# Soluble brain proteins of 18-month-old male APOE3 knock-in mice [1-277 of 3335]

Male mice in which the mouse Apoe gene is replaced by human APOE3 were aged to 18 months, perfused with saline, and one brain hemisphere was split into a soluble cytosolic fraction and a membrane pellet. APOE3 is the common human isoform, neutral for Alzheimer's risk. The mice drank heavy water so protein turnover could also be followed.

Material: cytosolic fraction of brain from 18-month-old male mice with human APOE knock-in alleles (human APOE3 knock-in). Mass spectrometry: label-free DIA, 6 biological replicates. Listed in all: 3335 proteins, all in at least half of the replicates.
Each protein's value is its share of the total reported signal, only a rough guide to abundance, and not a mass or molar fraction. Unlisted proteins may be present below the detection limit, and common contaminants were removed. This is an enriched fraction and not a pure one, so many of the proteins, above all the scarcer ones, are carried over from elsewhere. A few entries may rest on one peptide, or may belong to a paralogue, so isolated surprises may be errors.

gene,description,abundance (%),seen in,known location
Tubb3,Tubulin beta-3 chain,2.9,6/6,cytoplasm and cytoskeleton
Tubb5,Tubulin beta-5 chain,2.7,6/6,cytoplasm and cytoskeleton
Gapdh,Glyceraldehyde-3-phosphate dehydrogenase,2.4,6/6,cytoplasm and cytosol
Tuba1c,Tubulin alpha-1C chain,2.3,6/6,cytoplasm and cytoskeleton
Ckb,Creatine kinase B-type,2.1,6/6,cytoplasm and cytosol
Tubb4a,Tubulin beta-4A chain,2,6/6,cytoplasm and cytoskeleton
Mdh1,"Malate dehydrogenase, cytoplasmic",1.3,6/6,cytoplasm and cytosol
Dpysl2,Dihydropyrimidinase-related protein 2,1.1,6/6,cytoplasm and cytosol
Atp1a3,Sodium/potassium-transporting ATPase subunit alpha-3,1,6/6,cell membrane
Aldoa,Fructose-bisphosphate aldolase A,0.99,6/6,cytoplasm and myofibril
Tuba4a,Tubulin alpha-4A chain,0.96,6/6,cytoplasm and cytoskeleton
Actg1,"Actin, cytoplasmic 2",0.89,3/6,cytoplasm and cytoskeleton
Tubb2a,Tubulin beta-2A chain,0.81,6/6,cytoplasm and cytoskeleton
Pkm,Pyruvate kinase PKM,0.79,6/6,cytoplasm and nucleus
Ywhaz,14-3-3 protein zeta/delta,0.76,6/6,cytoplasm and melanosome
Eno1,Alpha-enolase,0.72,6/6,cytoplasm and cell membrane
Hspa8,Heat shock cognate 71 kDa protein,0.63,6/6,cytoplasm and melanosome
Actb,"Actin, cytoplasmic 1",0.62,3/6,cytoplasm and cytoskeleton
Got1,"Aspartate aminotransferase, cytoplasmic",0.61,6/6,cytoplasm
Pebp1,Phosphatidylethanolamine-binding protein 1,0.61,6/6,cytoplasm
Ldhb,L-lactate dehydrogenase B chain,0.58,6/6,cytoplasm and mitochondrion
Mdh2,"Malate dehydrogenase, mitochondrial",0.57,6/6,mitochondrion
Tubb6,Tubulin beta-6 chain,0.51,6/6,cytoplasm and cytoskeleton
Pgam1,Phosphoglycerate mutase 1,0.5,6/6,
Tpi1,Triosephosphate isomerase,0.46,6/6,cytoplasm
Eno2,Gamma-enolase,0.46,6/6,cytoplasm and cell membrane
Arhgdia,Rho GDP-dissociation inhibitor 1,0.43,6/6,cytoplasm
Cltc,Clathrin heavy chain 1,0.42,6/6,cytoplasmic vesicle membrane and membrane
Sod1,Superoxide dismutase [Cu-Zn],0.4,6/6,cytoplasm and nucleus
Aldoc,Fructose-bisphosphate aldolase C,0.4,6/6,
Hsp90ab1,Heat shock protein HSP 90-beta,0.39,6/6,cytoplasm and melanosome
Eef1a2,Elongation factor 1-alpha 2,0.38,6/6,endoplasmic reticulum
Dnm1,Dynamin-1,0.38,6/6,cell membrane and membrane
Ywhaq,14-3-3 protein theta,0.38,6/6,cytoplasm
Ywhae,14-3-3 protein epsilon,0.37,6/6,nucleus and cytoplasm
Pgk1,Phosphoglycerate kinase 1,0.37,6/6,cytoplasm and cytosol
Glul,Glutamine synthetase,0.36,6/6,cytoplasm and cytosol
Acot7,Cytosolic acyl coenzyme A thioester hydrolase,0.34,6/6,cytoplasm and cytosol
Rab3a,Ras-related protein Rab-3A,0.32,6/6,cytoplasm and cytosol
Mbp,Myelin basic protein,0.32,6/6,myelin membrane and cytoplasm
Atp1b1,Sodium/potassium-transporting ATPase subunit beta-1,0.32,6/6,cell membrane and apical cell membrane
Nme1,Nucleoside diphosphate kinase A,0.31,6/6,cytoplasm and nucleus
Ca2,Carbonic anhydrase 2,0.3,6/6,cytoplasm and cell membrane
Sncb,Beta-synuclein,0.3,6/6,cytoplasm
Prdx2,Peroxiredoxin-2,0.29,6/6,cytoplasm
Calm1,Calmodulin-1,0.28,6/6,cytoplasm and cytoskeleton
Tubb4b,Tubulin beta-4B chain,0.28,6/6,cytoplasm and cytoskeleton
Atp6v1b2,"V-type proton ATPase subunit B, brain isoform",0.27,6/6,apical cell membrane and melanosome
Ppia,Peptidyl-prolyl cis-trans isomerase A,0.27,6/6,cytoplasm and secreted
Atp1a2,Sodium/potassium-transporting ATPase subunit alpha-2,0.27,6/6,membrane and cell membrane
Syn1,Synapsin-1,0.26,6/6,synapse and Golgi
Ppp3ca,Protein phosphatase 3 catalytic subunit alpha,0.25,6/6,cytoplasm and cell membrane
Ak1,Adenylate kinase isoenzyme 1,0.25,6/6,cytoplasm
Hsp90aa1,Heat shock protein HSP 90-alpha,0.25,6/6,nucleus and cytoplasm
Got2,"Aspartate aminotransferase, mitochondrial",0.25,6/6,mitochondrion and cell membrane
Alb,Albumin,0.24,6/6,secreted
Calb2,Calretinin,0.24,6/6,synapse and cell projection
Aco2,"Aconitate hydratase, mitochondrial",0.24,6/6,mitochondrion
Syn2,Synapsin-2,0.24,6/6,synapse
Gnao1,Guanine nucleotide-binding protein G(o) subunit alpha,0.24,6/6,cell membrane and membrane
Gpi,Glucose-6-phosphate isomerase,0.23,6/6,cytoplasm and secreted
Gdi1,Rab GDP dissociation inhibitor alpha,0.23,6/6,cytoplasm and Golgi
Snca,Alpha-synuclein,0.23,6/6,cytoplasm and membrane
Stxbp1,Syntaxin-binding protein 1,0.23,6/6,cytoplasm and cytosol
Camk2a,Calcium/calmodulin-dependent protein kinase type II subunit alpha,0.22,6/6,cytoplasm and synapse
Tubal3,Tubulin alpha chain-like 3,0.22,6/6,cytoplasm and cytoskeleton
Prdx6,Peroxiredoxin-6,0.21,6/6,cytoplasm and lysosome
Atp6v1a,V-type proton ATPase catalytic subunit A,0.21,6/6,cytoplasm and cytosol
Thy1,Thy-1 membrane glycoprotein,0.21,6/6,cell membrane
Atp1a1,Sodium/potassium-transporting ATPase subunit alpha-1,0.2,6/6,cell membrane and basolateral cell membrane
Prdx1,Peroxiredoxin-1,0.2,6/6,cytoplasm
Nsf,Vesicle-fusing ATPase,0.2,6/6,cytoplasm
Ldha,L-lactate dehydrogenase A chain,0.2,6/6,cytoplasm
Pafah1b2,Platelet-activating factor acetylhydrolase IB subunit alpha2,0.2,6/6,cytoplasm
Pfn2,Profilin-2,0.19,6/6,cytoplasm and cytoskeleton
Gstp1,Glutathione S-transferase P 1,0.19,6/6,cytoplasm and mitochondrion
Ube2n,Ubiquitin-conjugating enzyme E2 N,0.18,6/6,nucleus and cytoplasm
Syngr1,Synaptogyrin-1,0.18,6/6,cytoplasmic vesicle and secretory vesicle
Prdx5,"Peroxiredoxin-5, mitochondrial",0.18,6/6,mitochondrion and cytoplasm
Crmp1,Dihydropyrimidinase-related protein 1,0.18,6/6,cytoplasm and cytoskeleton
Ap2m1,AP-2 complex subunit mu,0.18,6/6,cell membrane and membrane
Hint1,Adenosine 5'-monophosphoramidase HINT1,0.18,6/6,cytoplasm and nucleus
Pygb,"Glycogen phosphorylase, brain form",0.18,6/6,
Uchl1,Ubiquitin carboxyl-terminal hydrolase isozyme L1,0.18,6/6,cytoplasm and endoplasmic reticulum
Syp,Synaptophysin,0.17,6/6,cytoplasmic vesicle and secretory vesicle
Gstm1,Glutathione S-transferase Mu 1,0.17,6/6,cytoplasm
Cfl1,Cofilin-1,0.17,6/6,nucleus and cytoplasm
Uba1,Ubiquitin-like modifier-activating enzyme 1,0.17,6/6,cytoplasm and mitochondrion
Slc1a2,Excitatory amino acid transporter 2,0.16,6/6,cell membrane
Syngr3,Synaptogyrin-3,0.16,6/6,cytoplasmic vesicle and secretory vesicle
Abat,"4-aminobutyrate aminotransferase, mitochondrial",0.16,6/6,mitochondrion
Cand1,Cullin-associated NEDD8-dissociated protein 1,0.16,6/6,cytoplasm and nucleus
Fabp5,Fatty acid-binding protein 5,0.16,6/6,cytoplasm and nucleus
Hpca,Neuron-specific calcium-binding protein hippocalcin,0.16,6/6,cytoplasm and cytosol
Snap91,Clathrin coat assembly protein AP180,0.16,6/6,cell membrane and membrane
Mapt,Microtubule-associated protein tau,0.16,6/6,cytoplasm and cytosol
Dpysl3,Dihydropyrimidinase-related protein 3,0.15,6/6,cytoplasm and cell projection
Sh3gl2,Endophilin-A1,0.15,6/6,cytoplasm and membrane
Fkbp1a,Peptidyl-prolyl cis-trans isomerase FKBP1A,0.15,6/6,cytoplasm and cytosol
Eef1a1,Elongation factor 1-alpha 1,0.15,6/6,cytoplasm and nucleus
Tkt,Transketolase,0.14,6/6,
Map1a,Microtubule-associated protein 1A,0.14,6/6,cytoplasm and cytoskeleton
Pfkm,"ATP-dependent 6-phosphofructokinase, muscle type",0.14,6/6,cytoplasm and cell projection
Slc1a3,Excitatory amino acid transporter 1,0.14,6/6,cell membrane
Septin7,Septin-7,0.14,6/6,cytoplasm and chromosome
Idh3a,"Isocitrate dehydrogenase [NAD] subunit alpha, mitochondrial",0.13,6/6,mitochondrion
Rac1,Ras-related C3 botulinum toxin substrate 1,0.13,6/6,cell membrane and melanosome
Syt1,Synaptotagmin-1,0.13,6/6,cytoplasmic vesicle and secretory vesicle membrane
Atp6v0a1,V-type proton ATPase 116 kDa subunit a 1,0.13,6/6,cytoplasmic vesicle and clathrin-coated vesicle membrane
Qdpr,Dihydropteridine reductase,0.13,6/6,
Gda,Guanine deaminase,0.13,6/6,
Pfn1,Profilin-1,0.13,6/6,cytoplasm and cytoskeleton
Sod2,"Superoxide dismutase [Mn], mitochondrial",0.12,6/6,mitochondrion
Ap2a1,AP-2 complex subunit alpha-1,0.12,6/6,cell membrane and membrane
Ncdn,Neurochondrin,0.12,6/6,cytoplasm and cytosol
Glud1,"Glutamate dehydrogenase 1, mitochondrial",0.12,6/6,mitochondrion and endoplasmic reticulum
Hexb,Beta-hexosaminidase subunit beta,0.12,6/6,lysosome and cytoplasmic vesicle
Cplx1,Complexin-1,0.12,6/6,cytoplasm and cytosol
Wdr1,WD repeat-containing protein 1,0.12,6/6,cytoplasm and cytoskeleton
Ppp3cb,Serine/threonine-protein phosphatase 2B catalytic subunit beta isoform,0.12,6/6,cytoplasm
Tanc2,Protein TANC2,0.11,6/6,cell projection and dendritic spine
Crym,Ketimine reductase mu-crystallin,0.11,6/6,cytoplasm
Ppp2r1a,Serine/threonine-protein phosphatase 2A 65 kDa regulatory subunit A alpha isoform,0.11,6/6,cytoplasm and nucleus
Pdxk,Pyridoxal kinase,0.11,6/6,cytoplasm and cytosol
Nefl,Neurofilament light polypeptide,0.11,6/6,cell projection and axon
Glo1,Lactoylglutathione lyase,0.11,6/6,
Pvalb,Parvalbumin alpha,0.11,6/6,
Rtn3,Reticulon-3,0.1,6/6,endoplasmic reticulum and Golgi
Hspd1,"60 kDa heat shock protein, mitochondrial",0.1,6/6,mitochondrion
Atp6v0d1,V-type proton ATPase subunit d 1,0.1,6/6,membrane and lysosome
Stmn1,Stathmin,0.1,6/6,cytoplasm and cytoskeleton
Dnm3,Dynamin-3,0.1,6/6,cytoplasm and cytoskeleton
Gstm2,Glutathione S-transferase Mu 2,0.1,6/6,cytoplasm
Map6,Microtubule-associated protein 6,0.1,6/6,cytoplasm and cytoskeleton
Arf3,ADP-ribosylation factor 3,0.098,6/6,Golgi and cytoplasm
Amph,Amphiphysin,0.098,6/6,cytoplasmic vesicle and secretory vesicle
Hspa4,Heat shock 70 kDa protein 4,0.097,6/6,cytoplasm
Eif4a2,Eukaryotic initiation factor 4A-II,0.097,6/6,
Map2,Microtubule-associated protein 2,0.097,6/6,cytoplasm and cytoskeleton
Tppp,Tubulin polymerization-promoting protein,0.097,6/6,Golgi and cytoplasm
Phyhipl,Phytanoyl-CoA hydroxylase-interacting protein-like,0.097,6/6,
Necap1,Adaptin ear-binding coat-associated protein 1,0.096,6/6,cytoplasmic vesicle and clathrin-coated vesicle membrane
Rab10,Ras-related protein Rab-10,0.096,6/6,cytoplasmic vesicle membrane and Golgi
Ckap5,Cytoskeleton-associated protein 5,0.095,6/6,cytoplasm and cytoskeleton
Cs,"Citrate synthase, mitochondrial",0.095,6/6,mitochondrion
Capza2,F-actin-capping protein subunit alpha-2,0.094,6/6,
Cntn1,Contactin-1,0.094,6/6,cell membrane
Hspe1,"10 kDa heat shock protein, mitochondrial",0.094,6/6,mitochondrion
Fabp3,"Fatty acid-binding protein, heart",0.091,6/6,cytoplasm
Plp1,Myelin proteolipid protein,0.09,6/6,cell membrane and myelin membrane
Vcp,Transitional endoplasmic reticulum ATPase,0.09,6/6,cytoplasm and cytosol
Ndrg2,Protein NDRG2,0.09,6/6,cytoplasm and perinuclear region
Cmpk1,UMP-CMP kinase,0.09,6/6,nucleus and cytoplasm
Pura,Transcriptional activator protein Pur-alpha,0.089,6/6,nucleus
Ywhag,14-3-3 protein gamma,0.088,6/6,cytoplasm and cytosol
Ckmt1,"Creatine kinase U-type, mitochondrial",0.087,6/6,mitochondrion
Fscn1,Fascin,0.087,6/6,cytoplasm and cytosol
Dnm1l,Dynamin-1-like protein,0.086,6/6,cytoplasm and cytosol
Dpysl4,Dihydropyrimidinase-related protein 4,0.085,6/6,cytoplasm
Ap2b1,AP-2 complex subunit beta,0.085,6/6,cell membrane and membrane
Ncam1,Neural cell adhesion molecule 1,0.084,6/6,cell membrane
Vsnl1,Visinin-like protein 1,0.084,6/6,
Slc6a11,Sodium- and chloride-dependent GABA transporter 3,0.084,6/6,cell membrane
Fh,"Fumarate hydratase, mitochondrial",0.083,6/6,mitochondrion and cytoplasm
Pfkp,"ATP-dependent 6-phosphofructokinase, platelet type",0.083,6/6,cytoplasm
Hsp90b1,Endoplasmin,0.083,6/6,endoplasmic reticulum and sarcoplasmic reticulum lumen
Ncl,Nucleolin,0.082,6/6,nucleus and nucleolus
Bin1,Myc box-dependent-interacting protein 1,0.081,6/6,nucleus and cytoplasm
Cnp,"2',3'-cyclic-nucleotide 3'-phosphodiesterase",0.081,6/6,membrane and melanosome
Impa1,Inositol monophosphatase 1,0.079,6/6,cytoplasm
Stip1,Stress-induced-phosphoprotein 1,0.079,6/6,cytoplasm and nucleus
Atp6v1e1,V-type proton ATPase subunit E 1,0.079,6/6,apical cell membrane and cytoplasmic vesicle
Stx1b,Syntaxin-1B,0.078,6/6,membrane
Rida,2-iminobutanoate/2-iminopropanoate deaminase,0.078,6/6,cytoplasm and nucleus
Atp1b2,Sodium/potassium-transporting ATPase subunit beta-2,0.078,6/6,cell membrane
Pdxp,Chronophin,0.077,6/6,cytoplasm and cytosol
Calb1,Calbindin,0.077,6/6,
Ywhab,14-3-3 protein beta/alpha,0.077,6/6,cytoplasm and melanosome
Pak1,Serine/threonine-protein kinase PAK 1,0.077,6/6,cytoplasm and cell junction
Nptn,Neuroplastin,0.076,6/6,cell membrane and postsynaptic density
Rpl27a,Large ribosomal subunit protein uL15,0.076,6/6,cytoplasm
Otub1,Ubiquitin thioesterase OTUB1,0.076,6/6,cytoplasm
Gnb1,Guanine nucleotide-binding protein G(I)/G(S)/G(T) subunit beta-1,0.076,6/6,
Gdi2,Rab GDP dissociation inhibitor beta,0.075,6/6,cytoplasm and membrane
Rps7,Small ribosomal subunit protein eS7,0.075,6/6,cytoplasm and cytoskeleton
Rtn4,Reticulon-4,0.074,6/6,endoplasmic reticulum and cell membrane
Arpc4,Actin-related protein 2/3 complex subunit 4,0.074,6/6,cytoplasm and cytoskeleton
Eif4a1,Eukaryotic initiation factor 4A-I,0.074,6/6,cytoplasm and perinuclear region
Rps18,Small ribosomal subunit protein uS13,0.074,6/6,cytoplasm
Tnr,Tenascin-R,0.073,6/6,secreted and extracellular space
Cyrib,CYFIP-related Rac1 interactor B,0.072,6/6,membrane and mitochondrion
Ppib,Peptidyl-prolyl cis-trans isomerase B,0.071,6/6,endoplasmic reticulum and melanosome
Atp6v1h,V-type proton ATPase subunit H,0.071,6/6,cytoplasmic vesicle and clathrin-coated vesicle membrane
Rtn1,Reticulon-1,0.071,6/6,endoplasmic reticulum and Golgi
Ank2,Ankyrin-2,0.071,6/6,cytoplasm and cytoskeleton
Decr1,"2,4-dienoyl-CoA reductase [(3E)-enoyl-CoA-producing], mitochondrial",0.07,6/6,mitochondrion
H2bc7,Histone H2B type 1-F/J/L,0.069,6/6,nucleus and chromosome
Phgdh,D-3-phosphoglycerate dehydrogenase,0.069,6/6,
Dbi,Acyl-CoA-binding protein,0.068,6/6,endoplasmic reticulum and Golgi
Cbr1,Carbonyl reductase [NADPH] 1,0.068,6/6,cytoplasm
Actr2,Actin-related protein 2,0.068,6/6,cytoplasm and cytoskeleton
Rab6b,Ras-related protein Rab-6B,0.068,6/6,Golgi and endoplasmic reticulum
Tagln3,Transgelin-3,0.068,6/6,
Rpsa,Small ribosomal subunit protein uS2,0.068,6/6,cell membrane and cytoplasm
Pygm,"Glycogen phosphorylase, muscle form",0.067,6/6,
Rab1a,Ras-related protein Rab-1A,0.067,6/6,Golgi and endoplasmic reticulum
Eef1g,Elongation factor 1-gamma,0.067,6/6,
Ran,GTP-binding nuclear protein Ran,0.067,6/6,nucleus and cytoplasm
Serpinb1a,Leukocyte elastase inhibitor A,0.066,6/6,secreted and cytoplasm
Rpl13,Large ribosomal subunit protein eL13,0.066,6/6,cytoplasm
Nefm,Neurofilament medium polypeptide,0.066,6/6,cytoplasm and cytoskeleton
Septin5,Septin-5,0.066,6/6,cytoplasm and cytoskeleton
Cap2,Adenylyl cyclase-associated protein 2,0.065,6/6,cell membrane
Hspa4l,Heat shock 70 kDa protein 4L,0.065,6/6,cytoplasm and nucleus
Park7,Parkinson disease protein 7 homolog,0.065,6/6,cell membrane and cytoplasm
Napb,Beta-soluble NSF attachment protein,0.065,6/6,membrane
Dync1h1,Cytoplasmic dynein 1 heavy chain 1,0.065,6/6,cytoplasm and cytoskeleton
Npepps,Puromycin-sensitive aminopeptidase,0.064,6/6,cytoplasm and cytosol
Cnrip1,CB1 cannabinoid receptor-interacting protein 1,0.064,6/6,
Ina,Alpha-internexin,0.064,6/6,
Lasp1,LIM and SH3 domain protein 1,0.064,6/6,cytoplasm and cell cortex
Hspa12a,Heat shock 70 kDa protein 12A,0.064,6/6,cytoplasm and nucleus
Eef2,Elongation factor 2,0.064,6/6,cytoplasm and nucleus
Synj1,Synaptojanin-1,0.064,6/6,cytoplasm and perinuclear region
Trim46,Tripartite motif-containing protein 46,0.063,6/6,cell projection and axon
Calr,Calreticulin,0.063,6/6,endoplasmic reticulum and cytoplasm
Dld,"Dihydrolipoyl dehydrogenase, mitochondrial",0.063,6/6,mitochondrion and nucleus
Capzb,F-actin-capping protein subunit beta,0.062,6/6,cytoplasm and cytoskeleton
Efhd2,EF-hand domain-containing protein D2,0.062,6/6,membrane raft
Rps9,Small ribosomal subunit protein uS4,0.062,6/6,cytoplasm and nucleus
Rps25,Small ribosomal subunit protein eS25,0.062,6/6,cytoplasm
Rps10,Small ribosomal subunit protein eS10,0.062,6/6,cytoplasm and nucleus
Rab11b,Ras-related protein Rab-11B,0.061,6/6,recycling endosome membrane and cytoplasmic vesicle
Bcan,Brevican core protein,0.061,6/6,secreted and extracellular space
Omg,Oligodendrocyte-myelin glycoprotein,0.061,6/6,cell membrane
Hspa2,Heat shock-related 70 kDa protein 2,0.06,6/6,cytoplasm and cytoskeleton
Anxa5,Annexin A5,0.06,6/6,
Omp,Olfactory marker protein,0.06,6/6,cytoplasm
Ap2a2,AP-2 complex subunit alpha-2,0.06,6/6,cell membrane and membrane
Rplp1,Large ribosomal subunit protein P1,0.06,6/6,
Arpc2,Actin-related protein 2/3 complex subunit 2,0.059,6/6,cytoplasm and cytoskeleton
Ddah1,"N(G),N(G)-dimethylarginine dimethylaminohydrolase 1",0.059,6/6,
Rab5a,Ras-related protein Rab-5A,0.059,6/6,cell membrane and early endosome membrane
Hk1,Hexokinase-1,0.059,6/6,mitochondrion and cytoplasm
Hnrnpk,Heterogeneous nuclear ribonucleoprotein K,0.059,6/6,cytoplasm and nucleus
Aldh1l1,Cytosolic 10-formyltetrahydrofolate dehydrogenase,0.059,6/6,cytoplasm and cytosol
Cycs,"Cytochrome c, somatic",0.058,6/6,mitochondrion
Rpl6,Large ribosomal subunit protein eL6,0.057,6/6,cytoplasm and cytosol
Gpd1,"Glycerol-3-phosphate dehydrogenase [NAD(+)], cytoplasmic",0.057,6/6,cytoplasm
Basp1,Brain acid soluble protein 1,0.057,6/6,cell membrane and cell projection
Napg,Gamma-soluble NSF attachment protein,0.057,6/6,membrane and Golgi
Atp6v1b1,"V-type proton ATPase subunit B, kidney isoform",0.057,6/6,apical cell membrane and basolateral cell membrane
Slc6a1,Sodium- and chloride-dependent GABA transporter 1,0.057,6/6,cell membrane and presynapse
Pdha1,"Pyruvate dehydrogenase E1 component subunit alpha, somatic form, mitochondrial",0.056,6/6,mitochondrion
Atp5f1a,"ATP synthase F(1) complex subunit alpha, mitochondrial",0.056,6/6,mitochondrion and cell membrane
Ptprz1,Receptor-type tyrosine-protein phosphatase zeta,0.056,6/6,cell membrane and secreted
Arpc5l,Actin-related protein 2/3 complex subunit 5-like protein,0.056,6/6,cytoplasm and cytoskeleton
Mif,Macrophage migration inhibitory factor,0.056,6/6,secreted and cytoplasm
H2ac20,Histone H2A type 2-C,0.056,6/6,nucleus and chromosome
Arpc1a,Actin-related protein 2/3 complex subunit 1A,0.056,6/6,cytoplasm and cytoskeleton
Vcan,Versican core protein,0.055,6/6,secreted and extracellular space
Gnai1,Guanine nucleotide-binding protein G(i) subunit alpha-1,0.055,6/6,nucleus and cytoplasm
Gstm5,Glutathione S-transferase Mu 5,0.055,6/6,cytoplasm
Rpl23,Large ribosomal subunit protein uL14,0.055,6/6,cytoplasm
Pgrmc1,Membrane-associated progesterone receptor component 1,0.055,6/6,microsome membrane and endoplasmic reticulum
Map1b,Microtubule-associated protein 1B,0.054,6/6,cytoplasm and cytoskeleton
Akr1b1,Aldo-keto reductase family 1 member B1,0.054,6/6,cytoplasm
Usp5,Ubiquitin carboxyl-terminal hydrolase 5,0.054,6/6,cytoplasm and stress granule
Psat1,Phosphoserine aminotransferase,0.054,6/6,
Rps16,Small ribosomal subunit protein uS9,0.054,6/6,cytoplasm and nucleus
Snap25,Synaptosomal-associated protein 25,0.054,6/6,cytoplasm and perinuclear region
Pabpc1,Polyadenylate-binding protein 1,0.054,6/6,cytoplasm and stress granule
Acp1,Low molecular weight phosphotyrosine protein phosphatase,0.053,6/6,cytoplasm
Ppp2cb,Serine/threonine-protein phosphatase 2A catalytic subunit beta isoform,0.053,3/6,cytoplasm and nucleus
Ddx39b,Spliceosome RNA helicase Ddx39b,0.053,6/6,nucleus and cytoplasm
Actr3,Actin-related protein 3,0.053,6/6,cytoplasm and cytoskeleton
Asrgl1,Isoaspartyl peptidase/L-asparaginase,0.053,6/6,cytoplasm

Tubulins, GAPDH, brain creatine kinase and glycolytic enzymes dominate, with astrocytic glutamine synthetase and ALDOC present alongside neuronal proteins. Hemoglobin is among the most abundant proteins despite perfusion, indicating residual blood. Myelin basic protein and the Na+/K+-ATPase beta subunit show that the soluble fraction carries some membrane material.